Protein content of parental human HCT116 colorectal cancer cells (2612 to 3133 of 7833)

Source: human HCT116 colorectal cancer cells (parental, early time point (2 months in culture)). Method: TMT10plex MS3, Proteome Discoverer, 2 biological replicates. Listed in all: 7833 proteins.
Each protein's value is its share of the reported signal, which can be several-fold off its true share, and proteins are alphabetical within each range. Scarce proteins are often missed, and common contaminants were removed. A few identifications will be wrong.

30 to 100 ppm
- ABHD11, sn-1-specific diacylglycerol lipase ABHD11
- ABT1, Activator of basal transcription 1
- ACADSB, Short/branched chain specific acyl-CoA dehydrogenase, mitochondrial
- ADAM15, Disintegrin and metalloproteinase domain-containing protein 15
- ADGRE5, Adhesion G protein-coupled receptor E5
- ADPRS, ADP-ribosylhydrolase ARH3
- AHCYL1, S-adenosylhomocysteine hydrolase-like protein 1
- AHNAK2, Protein AHNAK2
- AKAP1, A-kinase anchor protein 1, mitochondrial
- AKAP11, A-kinase anchor protein 11
- AKAP13, A-kinase anchor protein 13
- AKT1, RAC-alpha serine/threonine-protein kinase
- AKT1S1, Proline-rich AKT1 substrate 1
- ALAS1, 5-aminolevulinate synthase, non-specific, mitochondrial
- ALDH6A1, Methylmalonate-semialdehyde/malonate-semialdehyde dehydrogenase [acylating], mitochondrial
- ANAPC5, Anaphase-promoting complex subunit 5
- ANKLE2, Ankyrin repeat and LEM domain-containing protein 2
- AP3M1, AP-3 complex subunit mu-1
- APOO, MICOS complex subunit MIC26
- APP, Amyloid-beta precursor protein
- APTX, Aprataxin
- ARFGEF2, Brefeldin A-inhibited guanine nucleotide-exchange protein 2
- ARHGAP17, Rho GTPase-activating protein 17
- ARHGAP35, Rho GTPase-activating protein 35
- ARHGEF10, Rho guanine nucleotide exchange factor 10
- ARHGEF12, Rho guanine nucleotide exchange factor 12
- ARHGEF7, Rho guanine nucleotide exchange factor 7
- ARL1, ADP-ribosylation factor-like protein 1
- ARL2BP, ADP-ribosylation factor-like protein 2-binding protein
- ARPC1A, Actin-related protein 2/3 complex subunit 1A
- ARPC5L, Actin-related protein 2/3 complex subunit 5-like protein
- ARPP19, cAMP-regulated phosphoprotein 19
- ARRB2, Beta-arrestin-2
- ATE1, Arginyl-tRNA--protein transferase 1
- ATP2C1, Calcium-transporting ATPase type 2C member 1
- ATP5F1D, ATP synthase F(1) complex subunit delta, mitochondrial
- ATP6V0A1, V-type proton ATPase 116 kDa subunit a 1
- ATP6V1H, V-type proton ATPase subunit H
- ATR, Serine/threonine-protein kinase ATR
- AUP1, Lipid droplet-regulating VLDL assembly factor AUP1
- AVL9, Late secretory pathway protein AVL9 homolog
- BCL10, B-cell lymphoma/leukemia 10
- BIN3, Bridging integrator 3
- BLVRA, Biliverdin reductase A
- BOLA2, BolA-like protein 2
- BRD4, Bromodomain-containing protein 4
- BRK1, Protein BRICK1
- BTF3L4, Transcription factor BTF3 homolog 4
- BUD13, BUD13 homolog
- BUD23, 18S rRNA (guanine-N(7))-methyltransferase
- C12orf57, Protein C10
- C1D, Nuclear nucleic acid-binding protein C1D
- C2orf49, Ashwin
- CACUL1, CDK2-associated and cullin domain-containing protein 1
- CAMK2D, Calcium/calmodulin-dependent protein kinase type II subunit delta
- CASP7, Caspase-7
- CBX4, E3 SUMO-protein ligase CBX4
- CC2D1B, Coiled-coil and C2 domain-containing protein 1B
- CCDC43, Coiled-coil domain-containing protein 43
- CCDC59, Thyroid transcription factor 1-associated protein 26
- CCNH, Cyclin-H
- CCNK, Cyclin-K
- CD2BP2, CD2 antigen cytoplasmic tail-binding protein 2
- CD55, Complement decay-accelerating factor
- CDC20, Cell division cycle protein 20 homolog
- CDC37L1, Hsp90 co-chaperone Cdc37-like 1
- CDC42EP4, Cdc42 effector protein 4
- CDK11B, Cyclin-dependent kinase 11B
- CDK5, Cyclin-dependent kinase 5
- CDK6, Cyclin-dependent kinase 6
- CDK9, Cyclin-dependent kinase 9
- CDKN2AIP, CDKN2A-interacting protein
- CEP85, Centrosomal protein of 85 kDa
- CETN3, Centrin-3
- CFAP298, Cilia- and flagella-associated protein 298
- CHD1L, Chromodomain-helicase-DNA-binding protein 1-like
- CHID1, Chitinase domain-containing protein 1
- CHMP7, Charged multivesicular body protein 7
- CHPF, Chondroitin sulfate synthase 2
- CIAO1, Probable cytosolic iron-sulfur protein assembly protein CIAO1
- CIT, Citron Rho-interacting kinase
- CLP1, Polyribonucleotide 5'-hydroxyl-kinase Clp1
- CLPTM1L, Lipid scramblase CLPTM1L
- COG2, Conserved oligomeric Golgi complex subunit 2
- COG3, Conserved oligomeric Golgi complex subunit 3
- COG5, Conserved oligomeric Golgi complex subunit 5
- COG7, Conserved oligomeric Golgi complex subunit 7
- COMMD3, COMM domain-containing protein 3
- COPS8, COP9 signalosome complex subunit 8
- COPZ1, Coatomer subunit zeta-1
- COQ9, Ubiquinone biosynthesis protein COQ9, mitochondrial
- COX7A2L, Cytochrome c oxidase subunit 7A2-like, mitochondrial
- CREBBP, CREB-binding protein
- CRELD2, Protein disulfide isomerase CRELD2
- CRLF3, Cytokine receptor-like factor 3
- CRYZL1, Quinone oxidoreductase-like protein 1
- CTBP2, C-terminal-binding protein 2
- CTSA, Lysosomal protective protein
- CTSZ, Cathepsin Z
- CWC27, Spliceosome-associated protein CWC27 homolog
- CYB5R1, NADH-cytochrome b5 reductase 1
- CYC1, Cytochrome c1, heme protein, mitochondrial
- DAD1, Dolichyl-diphosphooligosaccharide--protein glycosyltransferase subunit DAD1
- DAZAP1, DAZ-associated protein 1
- DBT, Lipoamide acyltransferase component of branched-chain alpha-keto acid dehydrogenase complex, mitochondrial
- DCTN3, Dynactin subunit 3
- DCTN4, Dynactin subunit 4
- DCUN1D5, DCN1-like protein 5
- DDAH1, N(G),N(G)-dimethylarginine dimethylaminohydrolase 1
- DDB2, DNA damage-binding protein 2
- DDI2, Protein DDI1 homolog 2
- DDT, D-dopachrome decarboxylase
- DDX39B, Spliceosome RNA helicase DDX39B
- DDX50, ATP-dependent RNA helicase DDX50
- DEF6, Differentially expressed in FDCP 6 homolog
- DHPS, Deoxyhypusine synthase
- DHX40, Probable ATP-dependent RNA helicase DHX40
- DHX57, Putative ATP-dependent RNA helicase DHX57
- DIABLO, Diablo IAP-binding mitochondrial protein
- DICER1, Endoribonuclease Dicer
- DMAP1, DNA methyltransferase 1-associated protein 1
- DNAJC5, DnaJ homolog subfamily C member 5
- DNPEP, Aspartyl aminopeptidase
- DOCK5, Dedicator of cytokinesis protein 5
- DPCD, Protein DPCD
- DPP7, Dipeptidyl peptidase 2
- DPYSL3, Dihydropyrimidinase-related protein 3
- DRAP1, Dr1-associated corepressor
- DSN1, Kinetochore-associated protein DSN1 homolog
- EARS2, Nondiscriminating glutamyl-tRNA synthetase EARS2, mitochondrial
- ECD, Protein ecdysoneless homolog
- ECI2, Enoyl-CoA delta isomerase 2
- ECT2, Protein ECT2
- EEFSEC, Selenocysteine-specific elongation factor
- EHHADH, Peroxisomal bifunctional enzyme
- EIF1AD, Probable RNA-binding protein EIF1AD
- EIF1B, Eukaryotic translation initiation factor 1b
- EIF2AK4, eIF-2-alpha kinase GCN2
- EIF2B3, Translation initiation factor eIF2B subunit gamma
- EIF2B4, Translation initiation factor eIF2B subunit delta
- EIF2B5, Translation initiation factor eIF2B subunit epsilon
- EIF3K, Eukaryotic translation initiation factor 3 subunit K
- EIF4A2, Eukaryotic initiation factor 4A-II
- ELOVL1, Very long chain fatty acid elongase 1
- ELP2, Elongator complex protein 2
- EMC7, Endoplasmic reticulum membrane protein complex subunit 7
- EML2, Echinoderm microtubule-associated protein-like 2
- ENO2, Gamma-enolase
- ERGIC1, Endoplasmic reticulum-Golgi intermediate compartment protein 1
- ERI3, ERI1 exoribonuclease 3
- ERRFI1, ERBB receptor feedback inhibitor 1
- EXOC4, Exocyst complex component 4
- EXOC8, Exocyst complex component 8
- EXOSC1, Exosome complex component CSL4
- EXOSC2, Exosome complex component RRP4
- EXOSC3, Exosome complex component RRP40
- EXOSC6, Exosome complex component MTR3
- EXT2, Exostosin-2
- FAM114A1, Protein NOXP20
- FAM83H, Protein FAM83H
- FAR1, Fatty acyl-CoA reductase 1
- FBXO22, F-box only protein 22
- FDX1, Adrenodoxin, mitochondrial
- FHIP2A, FHF complex subunit HOOK interacting protein 2A
- FNBP1, Formin-binding protein 1
- FOXK2, Forkhead box protein K2
- FRG1, Protein FRG1
- FSAF1, 40S small subunit processome assembly factor 1
- FUCA2, Plasma alpha-L-fucosidase
- GABARAPL2, Gamma-aminobutyric acid receptor-associated protein-like 2
- GADD45GIP1, Large ribosomal subunit protein mL64
- GCC1, GRIP and coiled-coil domain-containing protein 1
- GFM2, Ribosome-releasing factor 2, mitochondrial
- GGA2, ADP-ribosylation factor-binding protein GGA2
- GINS4, DNA replication complex GINS protein SLD5
- GIT1, ARF GTPase-activating protein GIT1
- GLE1, mRNA export factor GLE1
- GLMN, Glomulin
- GLUL, Glutamine synthetase
- GLYR1, Cytokine-like nuclear factor N-PAC
- GMPPA, Mannose-1-phosphate guanylyltransferase regulatory subunit alpha
- GMPPB, Mannose-1-phosphate guanylyltransferase catalytic subunit beta
- GMPR2, GMP reductase 2
- GNAI2, Guanine nucleotide-binding protein G(i) subunit alpha-2
- GNB1, Guanine nucleotide-binding protein G(I)/G(S)/G(T) subunit beta-1
- GNE, Bifunctional UDP-N-acetylglucosamine 2-epimerase/N-acetylmannosamine kinase
- GOLPH3, Golgi phosphoprotein 3
- GOLPH3L, Golgi phosphoprotein 3-like
- GOSR1, Golgi SNAP receptor complex member 1
- GRIPAP1, GRIP1-associated protein 1
- GSDMD, Gasdermin-D
- GTF2H2, General transcription factor IIH subunit 2
- GTF2H4, General transcription factor IIH subunit 4
- GTF3C2, General transcription factor 3C polypeptide 2
- GTF3C5, General transcription factor 3C polypeptide 5
- GTPBP1, GTP-binding protein 1
- GULP1, PTB domain-containing engulfment adapter protein 1
- GYG1, Glycogenin-1
- H2AC20, Histone H2A type 2-C
- HAGH, Hydroxyacylglutathione hydrolase, mitochondrial
- HARS2, Histidine--tRNA ligase, mitochondrial
- HDHD5, Haloacid dehalogenase-like hydrolase domain-containing 5
- HEATR6, HEAT repeat-containing protein 6
- HGH1, Protein HGH1 homolog
- HLA-A, HLA class I histocompatibility antigen, A alpha chain
- HMGN5, High mobility group nucleosome-binding domain-containing protein 5
- HPF1, Histone PARylation factor 1
- HSF1, Heat shock factor protein 1
- HYPK, Huntingtin-interacting protein K
- INPP5F, Phosphatidylinositide phosphatase SAC2
- INTS6, Integrator complex subunit 6
- INTS7, Integrator complex subunit 7
- IQGAP3, Ras GTPase-activating-like protein IQGAP3
- IRF2BPL, Probable E3 ubiquitin-protein ligase IRF2BPL
- ITPA, Inosine triphosphate pyrophosphatase
- JMJD1C, Probable JmjC domain-containing histone demethylation protein 2C
- KAT7, Histone acetyltransferase KAT7
- KATNB1, Katanin p80 WD40 repeat-containing subunit B1
- KIAA1143, Uncharacterized protein KIAA1143
- KIF14, Kinesin-like protein KIF14
- KIF3B, Kinesin-like protein KIF3B
- KLC3, Kinesin light chain 3
- KMT2A, Histone-lysine N-methyltransferase 2A
- KNL1, Outer kinetochore KNL1 complex subunit KNL1
- KNOP1, Lysine-rich nucleolar protein 1
- KPNA1, Importin subunit alpha-5
- L2HGDH, L-2-hydroxyglutarate dehydrogenase, mitochondrial
- LAMB1, Laminin subunit beta-1
- LANCL1, Glutathione S-transferase LANCL1
- LCMT1, Leucine carboxyl methyltransferase 1
- LDLR, Low-density lipoprotein receptor
- LRRC57, Leucine-rich repeat-containing protein 57
- LRRC8E, Volume-regulated anion channel subunit LRRC8E
- LRRFIP2, Leucine-rich repeat flightless-interacting protein 2
- LZIC, Protein LZIC
- MAK16, Protein MAK16 homolog
- MAOB, Amine oxidase [flavin-containing] B
- MAP7D1, MAP7 domain-containing protein 1
- MAPK3, Mitogen-activated protein kinase 3
- MAPKAPK3, MAP kinase-activated protein kinase 3
- MARK2, Serine/threonine-protein kinase MARK2
- MBD2, Methyl-CpG-binding domain protein 2
- MBOAT7, Membrane-bound acylglycerophosphatidylinositol O-acyltransferase MBOAT7
- MCM3AP, Germinal-center associated nuclear protein
- MCU, Calcium uniporter protein, mitochondrial
- MED23, Mediator of RNA polymerase II transcription subunit 23
- METTL13, eEF1A lysine and N-terminal methyltransferase
- METTL2B, tRNA N(3)-cytidine methyltransferase METTL2B
- METTL5, rRNA N(6)-adenosine-methyltransferase METTL5
- MFN2, Mitofusin-2
- MIA2, Melanoma inhibitory activity protein 2
- MICU1, Calcium uptake protein 1, mitochondrial
- MIEN1, Migration and invasion enhancer 1
- MINK1, Misshapen-like kinase 1
- MOB1B, MOB kinase activator 1B
- MOB4, MOB-like protein phocein
- MOCS3, Adenylyltransferase and sulfurtransferase MOCS3
- MORC2, ATPase MORC2
- MORF4L2, Mortality factor 4-like protein 2
- MPHOSPH8, M-phase phosphoprotein 8
- MPZL1, Myelin protein zero-like protein 1
- MRPL17, Large ribosomal subunit protein bL17m
- MRPL2, Large ribosomal subunit protein uL2m
- MRPL27, Large ribosomal subunit protein bL27m
- MRPL41, Large ribosomal subunit protein mL41
- MRPL49, Large ribosomal subunit protein mL49
- MRPL53, Large ribosomal subunit protein mL53
- MRPL9, Large ribosomal subunit protein bL9m
- MRPS11, Small ribosomal subunit protein uS11m
- MRPS12, Small ribosomal subunit protein uS12m
- MRPS16, Small ribosomal subunit protein bS16m
- MRPS18A, Large ribosomal subunit protein mL66
- MRPS26, Small ribosomal subunit protein mS26
- MRPS30, Large ribosomal subunit protein mL65
- MRPS6, Small ribosomal subunit protein bS6m
- MSI2, RNA-binding protein Musashi homolog 2
- MT1E, Metallothionein-1E
- MTHFS, 5-formyltetrahydrofolate cyclo-ligase
- MTUS1, Microtubule-associated tumor suppressor 1
- MTX1, Metaxin-1
- MYCBP2, E3 ubiquitin-protein ligase MYCBP2
- MYL6B, Myosin light chain 6B
- NAGK, N-acetyl-D-glucosamine kinase
- NAPA, Alpha-soluble NSF attachment protein
- NCAPD3, Condensin-2 complex subunit D3
- NCS1, Neuronal calcium sensor 1
- NCSTN, Nicastrin
- NDC1, Nucleoporin NDC1
- NDE1, Nuclear distribution protein nudE homolog 1
- NDRG3, Protein NDRG3
- NDUFA5, NADH dehydrogenase [ubiquinone] 1 alpha subcomplex subunit 5
- NDUFA8, NADH dehydrogenase [ubiquinone] 1 alpha subcomplex subunit 8
- NDUFAF1, Complex I intermediate-associated protein 30, mitochondrial
- NDUFAF4, NADH dehydrogenase [ubiquinone] 1 alpha subcomplex assembly factor 4
- NDUFB10, NADH dehydrogenase [ubiquinone] 1 beta subcomplex subunit 10
- NDUFB7, NADH dehydrogenase [ubiquinone] 1 beta subcomplex subunit 7
- NDUFB9, NADH dehydrogenase [ubiquinone] 1 beta subcomplex subunit 9
- NDUFC2, NADH dehydrogenase [ubiquinone] 1 subunit C2
- NDUFS4, NADH dehydrogenase [ubiquinone] iron-sulfur protein 4, mitochondrial
- NECAP2, Adaptin ear-binding coat-associated protein 2
- NECTIN2, Nectin-2
- NENF, Neudesin
- NFU1, NFU1 iron-sulfur cluster scaffold homolog, mitochondrial
- NFYB, Nuclear transcription factor Y subunit beta
- NGDN, Neuroguidin
- NOL9, Polynucleotide 5'-hydroxyl-kinase NOL9
- NPM3, Nucleoplasmin-3
- NSD2, Histone-lysine N-methyltransferase NSD2
- NSUN4, 5-cytosine rRNA methyltransferase NSUN4
- NT5C2, Cytosolic purine 5'-nucleotidase
- NT5DC3, 5'-nucleotidase domain-containing protein 3
- NTPCR, Cancer-related nucleoside-triphosphatase
- NUB1, NEDD8 ultimate buster 1
- NUDCD3, NudC domain-containing protein 3
- NUDT12, NAD-capped RNA hydrolase NUDT12
- NUDT15, Nucleotide triphosphate diphosphatase NUDT15
- NUF2, Kinetochore protein Nuf2
- NVL, Nuclear valosin-containing protein-like
- OCIAD2, OCIA domain-containing protein 2
- ORC5, Origin recognition complex subunit 5
- ORC6, Origin recognition complex subunit 6
- OSBPL11, Oxysterol-binding protein-related protein 11
- OTUD6B, Deubiquitinase OTUD6B
- OTULIN, Ubiquitin thioesterase otulin
- P4HA2, Prolyl 4-hydroxylase subunit alpha-2
- PACSIN3, Protein kinase C and casein kinase substrate in neurons protein 3
- PAFAH1B2, Platelet-activating factor acetylhydrolase IB subunit alpha2
- PAIP2, Polyadenylate-binding protein-interacting protein 2
- PALD1, Paladin
- PANK4, 4'-phosphopantetheine phosphatase
- PARVA, Alpha-parvin
- PAXX, Protein PAXX
- PCLAF, PCNA-associated factor
- PCYOX1, Prenylcysteine oxidase 1
- PCYT1A, Choline-phosphate cytidylyltransferase A
- PDCD6, Programmed cell death protein 6
- PDLIM2, PDZ and LIM domain protein 2
- PDRG1, p53 and DNA damage-regulated protein 1
- PDZD8, PDZ domain-containing protein 8
- PGRMC2, Membrane-associated progesterone receptor component 2
- PI4K2A, Phosphatidylinositol 4-kinase type 2-alpha
- PIR, Pirin
- PITHD1, PITH domain-containing protein 1
- PLCG1, 1-phosphatidylinositol 4,5-bisphosphate phosphodiesterase gamma-1
- PLCG2, 1-phosphatidylinositol 4,5-bisphosphate phosphodiesterase gamma-2
- PLPP2, Phospholipid phosphatase 2
- PNKP, Bifunctional polynucleotide phosphatase/kinase
- PNO1, RNA-binding protein PNO1
- PNPLA6, Patatin-like phospholipase domain-containing protein 6
- PODXL, Podocalyxin
- POGLUT3, Protein O-glucosyltransferase 3
- POLD2, DNA polymerase delta subunit 2
- POLD3, DNA polymerase delta subunit 3
- POLE3, DNA polymerase epsilon subunit 3
- POLR2G, DNA-directed RNA polymerase II subunit RPB7
- POLR3C, DNA-directed RNA polymerase III subunit RPC3
- PPP1R13L, RelA-associated inhibitor
- PPP1R18, Phostensin
- PPP1R2, Protein phosphatase inhibitor 2
- PPP1R21, Protein phosphatase 1 regulatory subunit 21
- PPP4R2, Serine/threonine-protein phosphatase 4 regulatory subunit 2
- PREPL, Prolyl endopeptidase-like
- PRKAG1, 5'-AMP-activated protein kinase subunit gamma-1
- PRPF18, Pre-mRNA-splicing factor 18
- PRPF38A, Pre-mRNA-splicing factor 38A
- PRPF39, Pre-mRNA-processing factor 39
- PRPSAP2, Phosphoribosyl pyrophosphate synthase-associated protein 2
- PTCD1, Pentatricopeptide repeat-containing protein 1, mitochondrial
- PTPN12, Tyrosine-protein phosphatase non-receptor type 12
- PTRH2, Peptidyl-tRNA hydrolase 2, mitochondrial
- PTRHD1, Putative peptidyl-tRNA hydrolase PTRHD1
- PUM2, Pumilio homolog 2
- PWP1, Periodic tryptophan protein 1 homolog
- RAB21, Ras-related protein Rab-21
- RAB5A, Ras-related protein Rab-5A
- RAB6A, Ras-related protein Rab-6A
- RABGAP1, Rab GTPase-activating protein 1
- RALA, Ras-related protein Ral-A
- RAP1A, Ras-related protein Rap-1A
- RARS2, Probable arginine--tRNA ligase, mitochondrial
- RBM3, RNA-binding protein 3
- RBP7, Retinoid-binding protein 7
- RDH13, Retinol dehydrogenase 13
- RECQL4, ATP-dependent DNA helicase Q4
- REEP6, Receptor expression-enhancing protein 6
- RELCH, RAB11-binding protein RELCH
- REXO4, RNA exonuclease 4
- RIPK2, Receptor-interacting serine/threonine-protein kinase 2
- RMND1, Required for meiotic nuclear division protein 1 homolog
- RNASEH2A, Ribonuclease H2 subunit A
- RNF114, E3 ubiquitin-protein ligase RNF114
- RPA2, Replication protein A 32 kDa subunit
- RPLP1, Large ribosomal subunit protein P1
- RPP38, Ribonuclease P protein subunit p38
- RPRD1B, Regulation of nuclear pre-mRNA domain-containing protein 1B
- RPRD2, Regulation of nuclear pre-mRNA domain-containing protein 2
- RPS26, Small ribosomal subunit protein eS26
- RPS6KA4, Ribosomal protein S6 kinase alpha-4
- RRP7A, Ribosomal RNA-processing protein 7 homolog A
- RSRC2, Arginine/serine-rich coiled-coil protein 2
- S100A16, Protein S100-A16
- SBNO1, Protein strawberry notch homolog 1
- SCAMP3, Secretory carrier-associated membrane protein 3
- SCO2, Protein SCO2 homolog, mitochondrial
- SDC1, Syndecan-1
- SEC24A, Protein transport protein Sec24A
- SEC24D, Protein transport protein Sec24D
- SEL1L, Protein sel-1 homolog 1
- SERF2, Small EDRK-rich factor 2
- SETDB1, Histone-lysine N-methyltransferase SETDB1
- SH2D4A, SH2 domain-containing protein 4A
- SH3BGRL, Adapter SH3BGRL
- SIRT1, NAD-dependent protein deacetylase sirtuin-1
- SKA3, Spindle and kinetochore-associated protein 3
- SLBP, Histone RNA hairpin-binding protein
- SLC19A1, Reduced folate transporter
- SLC20A1, Sodium-dependent phosphate transporter 1
- SLC25A11, Mitochondrial 2-oxoglutarate/malate carrier protein
- SLC25A13, Electrogenic aspartate/glutamate antiporter SLC25A13, mitochondrial
- SLC25A19, Mitochondrial thiamine pyrophosphate carrier
- SLC25A4, ADP/ATP translocase 1
- SLC27A2, Long-chain fatty acid transport protein 2
- SLC27A4, Long-chain fatty acid transport protein 4
- SLC2A1, Solute carrier family 2, facilitated glucose transporter member 1
- SLC39A14, Metal cation symporter ZIP14
- SLC4A2, Anion exchange protein 2
- SLMAP, Sarcolemmal membrane-associated protein
- SLU7, Pre-mRNA-splicing factor SLU7
- SLX9, Ribosome biogenesis protein SLX9 homolog
- SMARCB1, SWI/SNF-related matrix-associated actin-dependent regulator of chromatin subfamily B member 1
- SMC6, Structural maintenance of chromosomes protein 6
- SMPDL3B, Acid sphingomyelinase-like phosphodiesterase 3b
- SNAP23, Synaptosomal-associated protein 23
- SNAP29, Synaptosomal-associated protein 29
- SNRPE, Small nuclear ribonucleoprotein E
- SNTB2, Beta-2-syntrophin
- SOD2, Superoxide dismutase [Mn], mitochondrial
- SORBS3, Vinexin
- SOX9, Transcription factor SOX-9
- SPECC1, Cytospin-B
- SPG21, Maspardin
- SPINT1, Kunitz-type protease inhibitor 1
- SQSTM1, Sequestosome-1
- SREK1, Splicing regulatory glutamine/lysine-rich protein 1
- SRGAP2, SLIT-ROBO Rho GTPase-activating protein 2
- SRP19, Signal recognition particle 19 kDa protein
- SRPK2, SRSF protein kinase 2
- SSR3, Translocon-associated protein subunit gamma
- STAU2, Double-stranded RNA-binding protein Staufen homolog 2
- STRBP, Spermatid perinuclear RNA-binding protein
- STRN, Striatin
- STRN4, Striatin-4
- STX5, Syntaxin-5
- SUMF2, Inactive C-alpha-formylglycine-generating enzyme 2
- TAF15, TATA-binding protein-associated factor 2N
- TAOK1, Serine/threonine-protein kinase TAO1
- TASOR, Protein TASOR
- TBC1D24, TBC1 domain family member 24
- THOC5, THO complex subunit 5
- THOC7, THO complex subunit 7
- TIMM21, Mitochondrial import inner membrane translocase subunit Tim21
- TIMM9, Mitochondrial import inner membrane translocase subunit Tim9
- TIMMDC1, Complex I assembly factor TIMMDC1, mitochondrial
- TM9SF2, Transmembrane 9 superfamily member 2
- TMA7, Translation machinery-associated protein 7
- TMED5, Transmembrane emp24 domain-containing protein 5
- TMSB10, Thymosin beta-10
- TMTC3, Protein O-mannosyl-transferase TMTC3
- TNRC6A, Trinucleotide repeat-containing gene 6A protein
- TOE1, Target of EGR1 protein 1
- TOMM20, Mitochondrial import receptor subunit TOM20 homolog
- TOPBP1, DNA topoisomerase 2-binding protein 1
- TPD52L1, Tumor protein D53
- TPM3, Tropomyosin alpha-3 chain
- TRAF2, TNF receptor-associated factor 2
- TRAPPC8, Trafficking protein particle complex subunit 8
- TRIP4, Activating signal cointegrator 1
- TRMT112, Multifunctional methyltransferase subunit TRM112-like protein
- TSEN54, tRNA-splicing endonuclease subunit Sen54
- TSPO, Translocator protein
- TSPYL1, Testis-specific Y-encoded-like protein 1
- TTC27, Tetratricopeptide repeat protein 27
- TUBGCP2, Gamma-tubulin complex component 2
- TUBGCP3, Gamma-tubulin complex component 3
- UBE2Q1, Ubiquitin-conjugating enzyme E2 Q1
- UBE2V1, Ubiquitin-conjugating enzyme E2 variant 1
- UBE2V2, Ubiquitin-conjugating enzyme E2 variant 2
- UBE3C, Ubiquitin-protein ligase E3C
- UBL4A, Ubiquitin-like protein 4A
- UBQLN4, Ubiquilin-4
- UPF3B, Regulator of nonsense transcripts 3B
- UROD, Uroporphyrinogen decarboxylase
- USP16, Ubiquitin carboxyl-terminal hydrolase 16
- USP19, Ubiquitin carboxyl-terminal hydrolase 19
- USP22, Ubiquitin carboxyl-terminal hydrolase 22
- USP34, Ubiquitin carboxyl-terminal hydrolase 34
- UTP23, rRNA-processing protein UTP23 homolog
- VAMP7, Vesicle-associated membrane protein 7
- VANGL1, Vang-like protein 1
- VPS25, Vacuolar protein-sorting-associated protein 25
- VPS33A, Vacuolar protein sorting-associated protein 33A
- VPS36, Vacuolar protein-sorting-associated protein 36
- VPS53, Vacuolar protein sorting-associated protein 53 homolog
- WAC, WW domain-containing adapter protein with coiled-coil
- WDFY1, WD repeat and FYVE domain-containing protein 1
- WDR77, Methylosome protein WDR77
- WFS1, Wolframin
- WRN, Bifunctional 3'-5' exonuclease/ATP-dependent helicase WRN
- XPO6, Exportin-6
- YAP1, Transcriptional coactivator YAP1
- YJU2, Splicing factor YJU2
- YRDC, Threonylcarbamoyl-AMP synthase
- YTHDF3, YTH domain-containing family protein 3
- ZC3H4, Zinc finger CCCH domain-containing protein 4
- ZC3H7A, Zinc finger CCCH domain-containing protein 7A
- ZC3HC1, Zinc finger C3HC-type protein 1
- ZCCHC9, Zinc finger CCHC domain-containing protein 9
- ZFAND1, AN1-type zinc finger protein 1
- ZFYVE16, Zinc finger FYVE domain-containing protein 16
- ZNF24, Zinc finger protein 24
- ZNFX1, NFX1-type zinc finger-containing protein 1
- ZNRD2, Protein ZNRD2